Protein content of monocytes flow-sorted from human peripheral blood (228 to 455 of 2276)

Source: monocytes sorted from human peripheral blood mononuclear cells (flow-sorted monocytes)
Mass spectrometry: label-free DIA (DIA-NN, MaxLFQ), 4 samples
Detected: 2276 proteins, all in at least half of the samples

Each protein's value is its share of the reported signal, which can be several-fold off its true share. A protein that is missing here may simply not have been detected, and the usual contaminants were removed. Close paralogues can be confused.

HADHB (Trifunctional enzyme subunit beta, mitochondrial): 0.057%; PTPN6 (Tyrosine-protein phosphatase non-receptor type 6): 0.056%; PSMA7 (Proteasome subunit alpha type-7): 0.055%; GANAB (Neutral alpha-glucosidase AB): 0.055%; ARPC2 (Actin-related protein 2/3 complex subunit 2): 0.055%; DBNL (Drebrin-like protein): 0.055%; RCC2 (Protein RCC2): 0.055%; CDC42 (Cell division control protein 42 homolog): 0.054%; VAMP8 (Vesicle-associated membrane protein 8): 0.054%; EIF5A (Eukaryotic translation initiation factor 5A-1): 0.054%; TAGLN2 (Transgelin-2): 0.054%; ARPC5 (Actin-related protein 2/3 complex subunit 5): 0.054%; RPL31 (Large ribosomal subunit protein eL31): 0.054%; RPS3A (Small ribosomal subunit protein eS1): 0.054%; DSP (Desmoplakin): 0.053%; RPL30 (Large ribosomal subunit protein eL30): 0.053%; RPS13 (Small ribosomal subunit protein uS15): 0.053%; VCL (Vinculin): 0.053%; ACTR2 (Actin-related protein 2): 0.052%; COX4I1 (Cytochrome c oxidase subunit 4 isoform 1, mitochondrial): 0.052%; ANP32B (Acidic leucine-rich nuclear phosphoprotein 32 family member B): 0.052%; RAB33B (Ras-related protein Rab-33B): 0.052%; CANX (Calnexin): 0.051%; HNRNPL (Heterogeneous nuclear ribonucleoprotein L): 0.051%; VASP (Vasodilator-stimulated phosphoprotein): 0.051%; TRIM28 (Transcription intermediary factor 1-beta): 0.051%; FER (Tyrosine-protein kinase Fer): 0.05%; RPS18 (Small ribosomal subunit protein uS13): 0.05%; PCBP2 (Poly(rC)-binding protein 2): 0.05%.
RPL13 (Large ribosomal subunit protein eL13): 0.05%; PGLS (6-phosphogluconolactonase): 0.05%; H2AZ1/H2AZ2 (Histone H2A.Z): 0.05%; RPS9 (Small ribosomal subunit protein uS4): 0.05%; EEF1D (Elongation factor 1-delta): 0.05%; PYGL (Glycogen phosphorylase, liver form): 0.049%; SRSF3 (Serine/arginine-rich splicing factor 3): 0.049%; PSMA4 (Proteasome subunit alpha type-4): 0.049%; DDX17 (Probable ATP-dependent RNA helicase DDX17): 0.049%; GRB2 (Growth factor receptor-bound protein 2): 0.049%; S100A12 (Protein S100-A12): 0.049%; FH (Fumarate hydratase, mitochondrial): 0.049%; ACADVL (Very long-chain specific acyl-CoA dehydrogenase, mitochondrial): 0.048%; MYO1F (Unconventional myosin-If): 0.048%; HSPA9 (Stress-70 protein, mitochondrial): 0.048%; ALOX5AP (Arachidonate 5-lipoxygenase-activating protein): 0.048%; TUFM (Elongation factor Tu, mitochondrial): 0.047%; XRCC6 (X-ray repair cross-complementing protein 6): 0.047%; HNRNPM (Heterogeneous nuclear ribonucleoprotein M): 0.047%; RPS4X (Small ribosomal subunit protein eS4, X isoform): 0.047%; PTPRC (Receptor-type tyrosine-protein phosphatase C): 0.047%; EWSR1 (RNA-binding protein EWS): 0.046%; RPS25 (Small ribosomal subunit protein eS25): 0.046%; NAPRT (Nicotinate phosphoribosyltransferase): 0.046%; CAPN1 (Calpain-1 catalytic subunit): 0.046%; ACO2 (Aconitate hydratase, mitochondrial): 0.046%; TOR1AIP1 (Torsin-1A-interacting protein 1): 0.046%; ARPC3 (Actin-related protein 2/3 complex subunit 3): 0.046%; MVP (Major vault protein): 0.046%.
SET (Protein SET): 0.046%; LYN (Tyrosine-protein kinase Lyn): 0.046%; EIF6 (Eukaryotic translation initiation factor 6): 0.046%; TRAP1 (Heat shock protein 75 kDa, mitochondrial): 0.045%; RBMX (RNA-binding motif protein, X chromosome): 0.045%; SRSF2 (Serine/arginine-rich splicing factor 2): 0.045%; EIF3G (Eukaryotic translation initiation factor 3 subunit G): 0.045%; UQCRFS1 (Cytochrome b-c1 complex subunit Rieske, mitochondrial): 0.045%; RPN1 (Dolichyl-diphosphooligosaccharide--protein glycosyltransferase subunit 1): 0.045%; AZU1 (Azurocidin): 0.045%; HDGF (Hepatoma-derived growth factor): 0.045%; UBA1 (Ubiquitin-like modifier-activating enzyme 1): 0.045%; SOD1 (Superoxide dismutase [Cu-Zn]): 0.044%; PTGES3 (Prostaglandin E synthase 3): 0.044%; PARK7 (Parkinson disease protein 7): 0.044%; RPL7A (Large ribosomal subunit protein eL8): 0.044%; SERPINB8 (Serpin B8): 0.044%; VDAC2 (Non-selective voltage-gated ion channel VDAC2): 0.044%; EIF2S3 (Eukaryotic translation initiation factor 2 subunit 3): 0.044%; UQCRC2 (Cytochrome b-c1 complex subunit 2, mitochondrial): 0.044%; CHMP4B (Charged multivesicular body protein 4b): 0.044%; ACAA2 (3-ketoacyl-CoA thiolase, mitochondrial): 0.043%; SUMO2 (Small ubiquitin-related modifier 2): 0.043%; IFI16 (Gamma-interferon-inducible protein 16): 0.043%; PTBP1 (Polypyrimidine tract-binding protein 1): 0.043%; AZGP1 (Zinc-alpha-2-glycoprotein): 0.043%; ARF3/ARF1 (ADP-ribosylation factor 3): 0.043%; PHB1 (Prohibitin 1): 0.043%; GPX1 (Glutathione peroxidase 1): 0.043%.
RPL11 (Large ribosomal subunit protein uL5): 0.042%; RPL13A (Large ribosomal subunit protein uL13): 0.042%; FERMT3 (Fermitin family homolog 3): 0.042%; ATP6V1E1 (V-type proton ATPase subunit E 1): 0.042%; RNPEP (Aminopeptidase B): 0.041%; RPS19 (Small ribosomal subunit protein eS19): 0.041%; RPL18 (Large ribosomal subunit protein eL18): 0.041%; HADHA (Trifunctional enzyme subunit alpha, mitochondrial): 0.041%; NME1 (Nucleoside diphosphate kinase A): 0.041%; RPS11 (Small ribosomal subunit protein uS17): 0.041%; GCA (Grancalcin): 0.041%; KHDRBS1 (KH domain-containing, RNA-binding, signal transduction-associated protein 1): 0.041%; NHERF1 (Na(+)/H(+) exchange regulatory cofactor NHE-RF1): 0.041%; SRRT (Serrate RNA effector molecule homolog): 0.04%; BASP1 (Brain acid soluble protein 1): 0.04%; RPS23 (Small ribosomal subunit protein uS12): 0.04%; CCT8 (T-complex protein 1 subunit theta): 0.04%; WAS (Actin nucleation-promoting factor WAS): 0.04%; BLVRA (Biliverdin reductase A): 0.04%; RHOA (Transforming protein RhoA): 0.04%; PDIA4 (Protein disulfide-isomerase A4): 0.039%; SQOR (Sulfide:quinone oxidoreductase, mitochondrial): 0.039%; CCT5 (T-complex protein 1 subunit epsilon): 0.039%; ANXA11 (Annexin A11): 0.039%; PSMB4 (Proteasome subunit beta type-4): 0.039%; GMFG (Glia maturation factor gamma): 0.039%; ESD (S-formylglutathione hydrolase): 0.038%; PGM1 (Phosphoglucomutase-1): 0.038%; APBB1IP (Amyloid beta A4 precursor protein-binding family B member 1-interacting protein): 0.038%.
RPL10A (Large ribosomal subunit protein uL1): 0.038%; RPL15 (Large ribosomal subunit protein eL15): 0.038%; MARCKS (Myristoylated alanine-rich C-kinase substrate): 0.038%; STX7 (Syntaxin-7): 0.037%; CPVL (Probable serine carboxypeptidase CPVL): 0.037%; RANBP1 (Ran-specific GTPase-activating protein): 0.037%; RPL5 (Large ribosomal subunit protein uL18): 0.037%; RPL23 (Large ribosomal subunit protein uL14): 0.037%; PRDX2 (Peroxiredoxin-2): 0.037%; MACROH2A1 (Core histone macro-H2A.1): 0.037%; PSMB9 (Proteasome subunit beta type-9): 0.037%; RPL6 (Large ribosomal subunit protein eL6): 0.037%; VCP (Transitional endoplasmic reticulum ATPase): 0.037%; HK3 (Hexokinase-3): 0.037%; TCP1 (T-complex protein 1 subunit alpha): 0.037%; GSTK1 (Glutathione S-transferase kappa 1): 0.037%; DDX39B (Spliceosome RNA helicase DDX39B): 0.037%; PCMT1 (Protein-L-isoaspartate(D-aspartate) O-methyltransferase): 0.037%; TPM4 (Tropomyosin alpha-4 chain): 0.036%; RPL4 (Large ribosomal subunit protein uL4): 0.036%; CKAP4 (Cytoskeleton-associated protein 4): 0.036%; HMGN1 (Non-histone chromosomal protein HMG-14): 0.036%; RPLP0 (Large ribosomal subunit protein uL10): 0.036%; EIF4B (Eukaryotic translation initiation factor 4B): 0.036%; ANXA4 (Annexin A4): 0.036%; S100A10 (Protein S100-A10): 0.036%; TMX1 (Thioredoxin-related transmembrane protein 1): 0.035%; KHSRP (Far upstream element-binding protein 2): 0.035%; PA2G4 (Proliferation-associated protein 2G4): 0.035%.
RPN2 (Dolichyl-diphosphooligosaccharide--protein glycosyltransferase subunit 2): 0.035%; PLBD1 (Phospholipase B-like 1): 0.035%; RPL23A (Large ribosomal subunit protein uL23): 0.035%; RPL35A (Large ribosomal subunit protein eL33): 0.035%; PRPF19 (Pre-mRNA-processing factor 19): 0.035%; CNDP2 (Cytosolic non-specific dipeptidase): 0.035%; FUBP1 (Far upstream element-binding protein 1): 0.034%; HEBP2 (Heme-binding protein 2): 0.034%; LRRFIP1 (Leucine-rich repeat flightless-interacting protein 1): 0.034%; RPL17 (Large ribosomal subunit protein uL22): 0.034%; HCK (Tyrosine-protein kinase HCK): 0.034%; CYBB (NADPH oxidase 2): 0.034%; RPS2 (Small ribosomal subunit protein uS5): 0.034%; ARL8B (ADP-ribosylation factor-like protein 8B): 0.033%; STMN1 (Stathmin): 0.033%; GSR (Glutathione reductase, mitochondrial): 0.033%; PHB2 (Prohibitin-2): 0.033%; PLIN3 (Perilipin-3): 0.033%; PGM2 (Phosphopentomutase): 0.033%; PDCD6IP (Programmed cell death 6-interacting protein): 0.033%; DAZAP1 (DAZ-associated protein 1): 0.033%; CAPNS1 (Calpain small subunit 1): 0.033%; HLA-A (HLA class I histocompatibility antigen, A alpha chain): 0.033%; CYRIB (CYFIP-related Rac1 interactor B): 0.033%; RALY (RNA-binding protein Raly): 0.033%; RBBP4 (Histone-binding protein RBBP4): 0.033%; BST1 (ADP-ribosyl cyclase/cyclic ADP-ribose hydrolase 2): 0.032%; FCER1G (High affinity immunoglobulin epsilon receptor subunit gamma): 0.032%; EIF2S1 (Eukaryotic translation initiation factor 2 subunit 1): 0.032%.
HNRNPA0 (Heterogeneous nuclear ribonucleoprotein A0): 0.032%; PARVG (Gamma-parvin): 0.032%; MTHFD1 (C-1-tetrahydrofolate synthase, cytoplasmic): 0.032%; ETFA (Electron transfer flavoprotein subunit alpha, mitochondrial): 0.031%; SRSF1 (Serine/arginine-rich splicing factor 1): 0.031%; RPS16 (Small ribosomal subunit protein uS9): 0.031%; ERP44 (Endoplasmic reticulum resident protein 44): 0.031%; RAD23B (UV excision repair protein RAD23 homolog B): 0.031%; ATP5F1C (ATP synthase F(1) complex subunit gamma, mitochondrial): 0.031%; RPL27 (Large ribosomal subunit protein eL27): 0.031%; RPS26 (Small ribosomal subunit protein eS26): 0.031%; EIF3C (Eukaryotic translation initiation factor 3 subunit C): 0.031%; RAB14 (Ras-related protein Rab-14): 0.03%; STIP1 (Stress-induced-phosphoprotein 1): 0.03%; H1-10 (Histone H1.10): 0.03%; CNPY3 (Protein canopy homolog 3): 0.03%; ARHGAP1 (Rho GTPase-activating protein 1): 0.03%; FMNL1 (Formin-like protein 1): 0.03%; CAPZA2 (F-actin-capping protein subunit alpha-2): 0.03%; DHX9 (ATP-dependent RNA helicase A): 0.03%; ICAM3 (Intercellular adhesion molecule 3): 0.03%; GGCT (Gamma-glutamylcyclotransferase): 0.03%; PSME2 (Proteasome activator complex subunit 2): 0.03%; RPL12 (Large ribosomal subunit protein uL11): 0.03%; CDC37 (Hsp90 co-chaperone Cdc37): 0.03%; ARRB1 (Beta-arrestin-1): 0.03%; APOBR (Apolipoprotein B receptor): 0.03%; RAB27A (Ras-related protein Rab-27A): 0.029%; ACTN1 (Alpha-actinin-1): 0.029%.
CORO7 (Coronin-7): 0.029%; SPCS3 (Signal peptidase complex subunit 3): 0.029%; CPPED1 (Serine/threonine-protein phosphatase CPPED1): 0.029%; VPS29 (Vacuolar protein sorting-associated protein 29): 0.029%; JUP (Junction plakoglobin): 0.029%; NAGK (N-acetyl-D-glucosamine kinase): 0.029%; PSMA2 (Proteasome subunit alpha type-2): 0.029%; CCT4 (T-complex protein 1 subunit delta): 0.029%; U2AF1 (Splicing factor U2AF 35 kDa subunit): 0.029%; HLA-C (HLA class I histocompatibility antigen, C alpha chain): 0.029%; PSMB2 (Proteasome subunit beta type-2): 0.029%; WIPF1 (WAS/WASL-interacting protein family member 1): 0.029%; RPL3 (Large ribosomal subunit protein uL3): 0.029%; NCF1B/NCF1 (Putative neutrophil cytosol factor 1B): 0.029%; CAST (Calpastatin): 0.029%; ANXA7 (Annexin A7): 0.029%; ST13 (Hsc70-interacting protein): 0.029%; PCNA (Proliferating cell nuclear antigen): 0.029%; AP1B1 (AP-1 complex subunit beta-1): 0.029%; LAP3 (Cytosol aminopeptidase): 0.029%; EIF3H (Eukaryotic translation initiation factor 3 subunit H): 0.028%; EVI2B (Protein EVI2B): 0.028%; PRKACA (cAMP-dependent protein kinase catalytic subunit alpha): 0.028%; LBR (Delta(14)-sterol reductase LBR): 0.028%; NSF (Vesicle-fusing ATPase): 0.028%.